5571825 (Uncharacterized protein), Aedes aegypti

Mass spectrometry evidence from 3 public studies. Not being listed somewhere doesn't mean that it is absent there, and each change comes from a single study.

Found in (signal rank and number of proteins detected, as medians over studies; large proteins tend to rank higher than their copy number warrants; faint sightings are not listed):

Aag-2 cells (Aedes aegypti with Chikungunya virus)  rank 390 of 1300 (1 study)
Aag-2 cells  rank 560 of 1400 (1 study)
midgut  rank 1000 of 2900 (1 study)
testis (Aedes aegypti with Wolbachia pipientis)  rank 1000 of 2400 (1 study)

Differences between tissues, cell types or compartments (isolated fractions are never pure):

early embryo vs testis [Aedes aegypti]: quantified only in testis (n=3)